# Cavia porcellus Dcxr – Uncharacterized protein

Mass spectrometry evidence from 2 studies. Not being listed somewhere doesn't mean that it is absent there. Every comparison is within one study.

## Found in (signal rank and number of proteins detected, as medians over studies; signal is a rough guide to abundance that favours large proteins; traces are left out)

* choroid [rank 660 of 6700 (1 study)]
* retina [rank 1300 of 6600 (1 study)]
* cochlea [rank 630 of 1300 (1 study)]
* sclera [rank 1600 of 6100 (1 study)]